== PG 38:6 ==

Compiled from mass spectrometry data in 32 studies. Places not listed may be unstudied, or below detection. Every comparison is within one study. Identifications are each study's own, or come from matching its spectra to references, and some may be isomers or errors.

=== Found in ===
* liver (Mus musculus) [5 studies]
* retina (Mus musculus) [3 studies]
* sciatic nerve (Mus musculus) [3 studies]
* Huh-7 Lok cells (Homo sapiens) [2 studies]
* kidney (Mus musculus) [2 studies]
* skeletal muscle (Mus musculus) [2 studies]
* cerebral cortex (Mus musculus) [2 studies]
* eggs (Aedes albopictus) [1 study]
* blood plasma (Homo sapiens) [1 study]
* Huh7 cells (Homo sapiens) [1 study]
* GSC 8-11 cells (Homo sapiens) [1 study]
* BT-549 cells (Homo sapiens) [1 study]
* prostate (Homo sapiens) [1 study]
* hepatocytes (Homo sapiens) [1 study]
* brain organoids (Homo sapiens) [1 study]
* Hep3B cells (Homo sapiens) [1 study]
* blood plasma (Mus musculus) [1 study]
* dorsal root ganglion (Mus musculus) [1 study]
* epididymal adipose tissue (Mus musculus) [1 study]
* cerebellum (Mus musculus) [1 study]
* hippocampus (Mus musculus) [1 study]
* hypothalamus (Mus musculus) [1 study]
* medulla (Mus musculus) [1 study]
* midbrain (Mus musculus) [1 study]
* olfactory bulb (Mus musculus) [1 study]
* pons (Mus musculus) [1 study]
* thalamus (Mus musculus) [1 study]
* basal ganglia (Mus musculus) [1 study]
* CH12 cells (Mus musculus) [1 study]
* heart (Mus musculus) [1 study]
* Neuro2A cells (Mus musculus) [1 study]
* distal colon (Rattus norvegicus) [1 study]
* colon (Rattus norvegicus) [1 study]
* intestinal neoplasm (Rattus norvegicus) [1 study]

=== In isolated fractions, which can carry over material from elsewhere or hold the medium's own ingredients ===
* corpus luteum, lipid droplets (Bos taurus) [1 study]
* gastrocnemius muscle, mitochondria (Rattus norvegicus) [1 study]

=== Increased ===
* adipose tissue of wild-caught male Mozambique tilapia from Loskop Dam; pansteatitis vs healthy, in males: 2.8-fold (n=9)
* cerebral cortex of male C57BL/6J mice; aged (112 weeks) vs young (8 weeks): 1.5-fold (n=5)

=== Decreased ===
* human iPSC-derived brain organoids; PTEN and TP53 knockout vs wild type, both 1 month old: 2-fold (n=5)
* colon of rats; fish oil vs control: 3.3-fold (n=3)
* human Hep3B cells expressing wild-type PNPLA3; oleic acid (24 h) vs basal medium, in wild-type PNPLA3 cells: 3.9-fold (n=12)
* human Hep3B cells expressing PNPLA3(I148M); oleic acid (24 h) vs basal medium, in PNPLA3(I148M) cells: 5.3-fold (n=12)

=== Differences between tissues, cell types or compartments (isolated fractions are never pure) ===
* brain regions of 92-week-old wild-type C57BL/6N mice; cerebellum vs cerebral cortex: 2-fold lower (n=16)